# HERC6, HECT and RLD domain containing E3 ubiquitin protein ligase family member 6, Sus scrofa [A0A287AMT7]

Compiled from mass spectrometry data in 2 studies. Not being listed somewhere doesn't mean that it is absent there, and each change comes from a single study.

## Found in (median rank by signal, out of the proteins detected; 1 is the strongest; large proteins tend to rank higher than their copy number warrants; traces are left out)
duodenum; no. 1300 of 3500 (1 study)
proximal colon; no. 1400 of 3500 (1 study)
endometrium; no. 2800 of 5100 (1 study)